## VAV1 (Proto-oncogene vav), Homo sapiens

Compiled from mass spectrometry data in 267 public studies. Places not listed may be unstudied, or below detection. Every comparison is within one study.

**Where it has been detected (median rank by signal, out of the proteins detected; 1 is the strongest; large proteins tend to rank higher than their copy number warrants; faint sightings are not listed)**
• NCI-H929 cells — #350 of 8500 (1 study)
• TEX cells — #340 of 6800 (1 study)
• THP-1 macrophages (Homo sapiens with Vaccinia virus) — #480 of 7200 (1 study)
• pleura — #440 of 5500 (1 study)
• OCI-Ly1 cells — #620 of 7900 (1 study)
• neutrophils — #430 of 3100 (4 studies, 260 to 1100)
• CD4+CCR6+ T cells — #560 of 5000 (1 study)
• iPSC-derived microglia — #710 of 6500 (3 studies, 530 to 800)
• intermediate monocytes — #570 of 4100 (1 study)
• naive T cells — #660 of 5400 (1 study)
• carotid artery — #430 of 2200 (1 study)
• U1 cells (Homo sapiens with Human immunodeficiency virus 1) — #750 of 6400 (1 study)
• NALM-6 cells — #840 of 8100 (1 study)
• blood neutrophils — #570 of 3500 (10 studies, middle half 520 to 1100)
• SKM-1 cells — #820 of 6000 (1 study)
• B cells — #740 of 4900 (2 studies, 220 to 1300)
• memory T cells — #790 of 5500 (1 study)
• KG-1a cells — #830 of 6000 (1 study)
• vertebra bone marrow — #800 of 5400 (1 study)
• MM.1S cells — #840 of 5600 (8 studies, middle half 620 to 950)
• monocytes (Homo sapiens with Zika virus) — #620 of 2800 (1 study)
• sputum — #590 of 2600 (1 study)
• skin mast cells — #640 of 2900 (1 study)
• OCI-AML5 cells — #910 of 5900 (1 study)
• adipose tissue mast cells — #650 of 3000 (1 study)
• MOLT-4 cells — #910 of 5600 (2 studies, 860 to 960)
• UT-7 cells — #940 of 5900 (1 study)
• THP-1 macrophages — #860 of 4800 (8 studies, middle half 770 to 1200)
• low-density neutrophils — #700 of 3200 (1 study)
• JJN-3 cells — #1200 of 8400 (1 study)
• MV4-11 cells — #1000 of 6300 (6 studies, 470 to 4900)
• surgical drain fluid — #540 of 1700 (1 study)
• CD8+ CAR-T cells — #1100 of 6400 (1 study)
• macrophages — #840 of 3600 (2 studies, 790 to 890)
• ML-2 cells — #1100 of 5800 (1 study)
• U937 cells — #1000 of 5400 (6 studies, 400 to 2200)
• Mono-Mac-6 cells — #1100 of 6000 (1 study)
• MM6 cells — #1100 of 5900 (1 study)
• PLB-985 cells — #1100 of 5900 (1 study)
• EOL-1 cells — #1100 of 5900 (1 study)
• CD34+ hematopoietic stem/progenitor cells — #1300 of 7000 (1 study)
• ME-1 cells — #1200 of 5800 (1 study)
• CD4+ T cells — #1300 of 7700 (3 studies, 1200 to 4500)
• bone marrow plasma cells — #1100 of 4900 (2 studies, 500 to 1700)
• AML cells — #1200 of 5800 (4 studies, 380 to 2100)
• synovial membrane — #1300 of 7000 (1 study)
• THP-1 cells (Homo sapiens with Semliki Forest virus) — #1100 of 4900 (1 study)
• OCI-AML2 cells — #1200 of 5200 (2 studies, 830 to 1500)
• CD3+ T cells — #900 of 3100 (1 study)
• conventional CD4+ T cells — #890 of 3000 (1 study)
• KG-1 cells — #1300 of 6000 (1 study)
• T2 cells — #1100 of 4700 (1 study)
• blood platelets — #850 of 2600 (4 studies, 550 to 1100)
• lymphoma cell lines — #1600 of 9100 (1 study)
• monocytes — #940 of 3000 (3 studies, 580 to 1000)
• pelvis — #1300 of 5400 (1 study)
• AML blasts — #1300 of 5800 (2 studies, 1100 to 1600)
• PL-21 cells — #1300 of 5700 (1 study)
• T-ALL cells — #1500 of 7500 (1 study)
• HL-60 cells — #1300 of 5700 (3 studies, 920 to 2100)
• THP-1 cells — #1200 of 4400 (19 studies, middle half 890 to 1500)
• OCI-AML3 cells — #1200 of 4300 (3 studies, 1000 to 2800)
• Jurkat cells — #1400 of 6300 (16 studies, middle half 1000 to 1700)
• JeKo-1 cells — #1300 of 5500 (1 study)
• peripheral blood mononuclear cells — #1400 of 5900 (5 studies, 500 to 1800)
• kidney cortex — #560 of 960 (1 study)
• bronchoalveolar lavage fluid — #1200 of 4600 (1 study)
• microglia — #1600 of 7200 (1 study)
• pelvis bone marrow — #1400 of 5500 (1 study)
• LOUCY cells — #1200 of 3600 (1 study)
• MEG-01 cells — #1700 of 7300 (2 studies, 1300 to 2100)
• monocyte-derived macrophages — #1200 of 3900 (10 studies, middle half 880 to 1600)
• induced regulatory T cells — #1200 of 3500 (1 study)
• platelets — #1100 of 3300 (6 studies, 760 to 1300)
• thymus — #1100 of 3100 (1 study)
• iPSC-derived macrophages — #1400 of 4500 (4 studies, 610 to 2300)
• regulatory T cells — #1200 of 3100 (1 study)
• gingival crevicular fluid (Homo sapiens with microbial community) — #1000 of 2500 (1 study)
• vertebra — #1600 of 5700 (1 study)
• KBM-7 cells — #1800 of 7500 (1 study)
• A673 cells — #1700 of 5900 (2 studies, 710 to 2700)
• CD4+ CAR-T cells — #1600 of 5100 (1 study)
• tonsil — #1600 of 5000 (1 study)
• activated CD4+ T cells — #1300 of 3400 (1 study)
• Kasumi-1 cells — #1500 of 4500 (3 studies, 1200 to 1700)
• tear fluid — #1200 of 3000 (5 studies, 630 to 1600)
• skin-derived mast cells — #1500 of 4100 (1 study)
• mobilized peripheral blood CD34+ cells — #2100 of 8300 (1 study)
• OPM-2 cells — #2100 of 8100 (1 study)
• peripheral blood leukocytes — #1500 of 4100 (1 study)
• HEL92.1.7 cells — #1800 of 5800 (1 study)
• RC-K8 cells — #2100 of 7800 (1 study)
• umbilical cord blood — #1100 of 2200 (1 study)
• peripheral blood AML blasts — #1800 of 5500 (1 study)
• peripheral blood leukemia cells — #1800 of 5600 (3 studies, 1600 to 1900)
• PEER cells — #1400 of 3400 (1 study)
• MOLM-13 cells — #1700 of 4800 (4 studies, 760 to 5600)
• germinal vesicle oocytes — #1900 of 6000 (1 study)
• SIG-M5 cells — #1900 of 5800 (1 study)
• CD34+ bone marrow cells — #1600 of 4100 (1 study)
• NB4 cells — #1800 of 4900 (2 studies, 1400 to 2200)
• leukemic stem/progenitor cells — #2200 of 7800 (1 study)
• RS4;11 cells — #1900 of 5800 (1 study)
• ALL-SIL cells — #1500 of 3300 (1 study)
• Ramos cells — #1700 of 4500 (5 studies, 1200 to 2700)
• SD-1 cells — #1900 of 5700 (1 study)
• CCRF-CEM cells — #1500 of 3600 (1 study)
• LP-1 cells — #2300 of 8100 (1 study)
• MUTZ-3 cells — #1700 of 4200 (1 study)
• T cells — #1600 of 3900 (6 studies, 1400 to 1900)
• H441 cells — #2300 of 7700 (2 studies, 2000 to 2500)
• CD8+ T cell clones — #1400 of 2800 (1 study)
• colon — #1800 of 4600 (2 studies, 1400 to 2200)
• SEM cells — #2400 of 8100 (1 study)
• MOLT-16 cells — #1500 of 3400 (1 study)
• 3D bone model — #1600 of 3300 (1 study)
• Burkitt lymphoma tumor — #1900 of 4900 (1 study)
• P12-ICHIKAWA cells — #1600 of 3300 (1 study)
• monocyte-derived mature dendritic cells — #1800 of 3900 (1 study)
• pancreatic tumor — #2600 of 8200 (2 studies, 2000 to 3200)
• skull bone marrow — #1900 of 4300 (1 study)
• breast tumor — #2200 of 5800 (2 studies, 2000 to 2300)
• HEL cells — #2100 of 5500 (1 study)
• CD8+ T cells — #1500 of 2800 (2 studies, 1400 to 1700)
• blood — #1700 of 3400 (1 study)
• circulating osteoprogenitor cells — #1600 of 2900 (1 study)
• skull — #2000 of 4200 (2 studies, 1700 to 2200)
• HPB-ALL cells — #1700 of 3200 (1 study)
• chronic lymphocytic leukemia cells — #1900 of 3800 (3 studies, 1300 to 1900)
• KMS-34 cells — #2100 of 4700 (1 study)
• low-grade serous ovarian cancer cells — #1800 of 3400 (1 study)
• SET-2 cells — #2400 of 5900 (1 study)
• lung — #2900 of 8800 (3 studies, 1700 to 3000)
• AMO-1 cells — #2000 of 3900 (2 studies, 1800 to 2200)
• 2-cell embryo — #2500 of 6100 (1 study)
• monocyte-derived mature dendritic cells (Homo sapiens with Human alphaherpesvirus 1) — #2000 of 3900 (1 study)
• melanoma — #2500 of 6100 (2 studies, 1800 to 3300)
• mature monocyte-derived dendritic cells — #2000 of 3800 (1 study)
• SUP-T1 cells — #1800 of 3100 (1 study)
• Ewing sarcoma xenograft tumors (Homo sapiens with Mus musculus) — #2500 of 5600 (1 study)
• THP-1 cells (Homo sapiens with Mycobacterium marinum) — #1900 of 3100 (1 study)
• fibroblastic foci — #1800 of 2700 (1 study)
• metastatic pancreatic ductal adenocarcinoma tumor — #2900 of 7000 (1 study)
• sonicate fluid — #1800 of 2700 (1 study)
• fibroblasts (Homo sapiens with Human betaherpesvirus 5) — #2900 of 6900 (1 study)
• K562 cells — #3000 of 7200 (10 studies, middle half 2300 to 3400)
• mature monocyte-derived dendritic cells (Homo sapiens with human herpesvirus 1) — #2200 of 3800 (1 study)
• mature monocyte-derived dendritic cells (Homo sapiens with human herpesvirus 2) — #2300 of 3800 (1 study)
• spleen — #2200 of 3200 (1 study)
• HMy2.C1R cells — #3400 of 7700 (1 study)
• H460 cells — #3100 of 6500 (1 study)
• occipital artery — #2600 of 4200 (1 study)
• monocyte-derived mature dendritic cells (Homo sapiens with Human alphaherpesvirus 2) — #2500 of 3900 (1 study)
• liver — #3100 of 6100 (4 studies, 2800 to 3500)
• lung tumor — #3300 of 6600 (3 studies, 2100 to 3400)
• cultured cancer cells — #3800 of 8300 (1 study)
• pancreatic stroma — #3200 of 5300 (1 study)
• skin — #3000 of 4700 (1 study)
• white matter — #3800 of 6900 (1 study)
• carotid atherosclerotic plaque — #3100 of 4400 (1 study)
• Merkel cell carcinoma xenograft tumor (Homo sapiens with Mus musculus) — #4800 of 11000 (1 study)
• fibroblasts — #3900 of 6800 (1 study)
• SW1990 cells — #4000 of 7000 (1 study)
• head and neck squamous cell carcinoma tumor — #4600 of 9200 (1 study)
• breast — #3900 of 6600 (2 studies, 3200 to 4600)
• colorectal tumor — #4900 of 10000 (1 study)
• ovarian tumor — #4400 of 7300 (3 studies, 4300 to 4500)
• exocrine pancreas parenchyma — #4100 of 5900 (1 study)

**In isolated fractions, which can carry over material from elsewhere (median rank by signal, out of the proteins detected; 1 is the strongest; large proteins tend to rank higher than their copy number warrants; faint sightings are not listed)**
• plasma cells, cell surface — #400 of 3500 (1 study)
• MM.1S cells, cell surface — #390 of 2900 (1 study)
• Jurkat cells, extracellular vesicles — #540 of 4600 (1 study)
• L363 cells, cell surface — #460 of 3000 (1 study)
• KE-37 cells, centrosomes — #560 of 3000 (1 study)
• BEL-1 cells, cell surface — #620 of 2300 (1 study)
• REH cells, cell surface — #680 of 2300 (1 study)
• ARH-77 cells, cell surface — #720 of 2500 (1 study)
• AMO-1 cells, cell surface — #800 of 3000 (2 studies, 690 to 920)

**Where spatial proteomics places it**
• cytosol — THP-1 cells

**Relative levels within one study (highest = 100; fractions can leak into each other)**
• haematopoietic and lymphoid cancer cell lines 100, pancreas cancer cell lines 23, biliary tract cancer cell lines 21, urinary tract cancer cells 21, down to soft tissue cancer cell lines 10
• HCC1143 cells 100, T47D cells 26, BT-20 cells 26, HCC38 cells 24, down to MCF7 cells 18
• Kupffer cells 100
• REH cells cell surface 100, BEL-1 cells cell surface 96, KOPN-8 cells cell surface 90, TOM-1 cells cell surface 83, down to SUP-B15 cells cell surface 33
• KG-1a cells 100, SKM-1 cells 97, OCI-AML5 cells 88, MV4-11 cells 84, down to SET-2 cells 21
• COG-LL-355h cells 100, COG-LL-394h cells 84, MHH-CALL-4 cells 80, COG-LL-317 cells 77, down to TANOUE cells 29
• Jurkat cells 100, K562 cells 16
• Jurkat cells 100, HepG2 cells 1, MCF7 cells 1, RKO cells 1, down to HEK293 cells 1
• NOMO-1 cells 100, K562 cells 32, MOLM-16 cells 25

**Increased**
• inflamed Crohn's disease vs non-IBD control [colon mucosa from surgical resections of humans]: 2.5× (n=8)
• Crohn's disease vs healthy control [intestinal biopsies (ileum or colon) from newly diagnosed, treatment-naive patients and healthy controls]: 2.2× (n=67)
• IFNγ plus LPS vs IL-4 (48 h) [macrophages differentiated from human induced pluripotent stem cells]: 2.1× (n=3)
• PMA vs untreated, in SNORD127-inactivated cells [human K562 cells with SNORD127 gene inactivated]: 2.6× (n=3)
• PMA vs untreated, in SNORD98-inactivated cells [human K562 cells with SNORD98 gene inactivated]: 2× (n=4)
• LIN28A shRNA knockdown vs scrambled shRNA [human imatinib-resistant ImR K562 cells transduced with shRNA]: 1.5× (n=3)
• lymphocyte-rich hepatocellular carcinoma vs adjacent normal tissue [formalin-fixed paraffin-embedded liver tissue from patients with hepatocellular carcinoma]: 8.5× (n=13)
• CAF-induced MDSC vs immature dendritic cells [monocyte-derived myeloid cells from healthy human blood donors]: 2.1× (n=3)
• CTCF degradation by IAA (48 h) vs untreated [human SEM B-cell acute lymphoblastic leukemia cells carrying an auxin-inducible degron on CTCF]: 1.3× (n=3)
• periprosthetic joint infection vs non-infectious arthroplasty failure [sonicate fluid from arthroplasty components removed at revision surgery from people]: 6.6× (n=24)
• DON plus prostratin vs untreated [human U1 promonocytic cells latently infected with HIV-1]: 1.3× (n=3)
• DON plus prostratin vs untreated [human U937 promonocytic cells]: 1.3× (n=3)

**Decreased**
• EBV infection (2 days) vs uninfected [primary B cells isolated from human peripheral blood and cultured]: 1.6× (n=3)
• EBV infection (4 days) vs uninfected [primary B cells isolated from human peripheral blood and cultured]: 2× (n=3)
• EBV infection (7 days) vs uninfected [primary B cells isolated from human peripheral blood and cultured]: 1.9× (n=3)
• EBV infection (14 days) vs uninfected [primary B cells isolated from human peripheral blood and cultured]: 1.8× (n=3)
• EBV infection (28 days) vs uninfected [primary B cells isolated from human peripheral blood and cultured]: 1.9× (n=3)
• embryoid body differentiation vs undifferentiated stem cells [embryoid bodies differentiated from human HS980 embryonic stem cells vs human HS980 embryonic stem cells]: 2.4× (n=3)
• TM9SF2 knockdown vs non-targeting shRNA control [human H460 lung cancer cells]: 1.6× (n=3)
• imatinib-resistant ImR vs parental K562, both drug-free [human K562 chronic myeloid leukemia cells and their imatinib-resistant derivative ImR]: 1.4× (n=4)
• hepatocellular carcinoma vs intrahepatic cholangiocarcinoma on normal liver [fresh-frozen tumour tissue from patients with liver or bile duct cancers]: 8.1× (n=6)
• 100 nM crenolanib vs DMSO control [extracellular vesicles secreted by human MOLM-14 acute myeloid leukemia cells]: 1.7× (n=3)
• 10 nM crenolanib plus 50 nM HPI-1 vs DMSO control [extracellular vesicles secreted by human MOLM-14 acute myeloid leukemia cells]: 1.5× (n=3)
• chronic vs acute stimulation at day 6 [in vitro stimulated primary human T cells]: 1.9× (n=3)
• chronic vs acute stimulation at day 8 [in vitro stimulated primary human T cells]: 2.2× (n=3)

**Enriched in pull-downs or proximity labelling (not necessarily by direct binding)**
• poly(I:C) vs poly(C) [nucleic acid affinity pull-downs from lysates of human THP-1 cells]: 2.9× (n=4)

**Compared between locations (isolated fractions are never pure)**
• immune-enriched vs tumor-enriched cellular neighborhood [archival FFPE triple-negative breast cancer tissue, laser-microdissected cellular neighborhoods]: quantified only in immune-enriched (n=4)
• nucleus vs cytosol, resting cells [Homo sapiens CD4+ T cells]: 4.7× lower (n=3)
• membrane/organelle fraction vs cytosol, resting cells [Homo sapiens CD4+ T cells]: 3.3× lower (n=3)
• fibroblastic foci vs IPF alveoli [laser-capture microdissected formalin-fixed lung tissue from humans]: 2.5× higher (n=12)
• low-density vs normal-density neutrophils, both after surgery [Homo sapiens]: 2.2× lower (n=4)
• regulatory T cells vs conventional CD4+ T cells [Homo sapiens]: 1.5× lower (n=3)
• whole adipose tissue vs stromal vascular fraction [Homo sapiens]: quantified only in Stromal vascular fraction (n=7)

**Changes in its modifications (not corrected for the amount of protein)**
• S780 phosphorylation (P15498): 30 min anti-IgM stimulation vs unstimulated, both with DMSO solvent [human BL-2 Burkitt lymphoma cells]: 2.4× higher (n=2)
• S780 phosphorylation (P15498): SCF (8 min) vs untreated [human skin-derived mast cells cultured from skin]: 3.2× lower (n=3)
• S780 phosphorylation (P15498): SCF (30 min) vs untreated [human skin-derived mast cells cultured from skin]: 2.9× lower (n=3)
• S780 phosphorylation (P15498): SCF (8 min) vs untreated [human skin-derived mast cells cultured from foreskin tissue]: 3.2× lower (n=3)
• S780 phosphorylation (P15498): SCF (30 min) vs untreated [human skin-derived mast cells cultured from foreskin tissue]: 2.9× lower (n=3)
• Y844 phosphotyrosine (pY-IP enriched phosphorylation) (P15498): 10000 nM midostaurin vs vehicle [human MV4-11 leukemia cells]: 7.3× lower (n=2)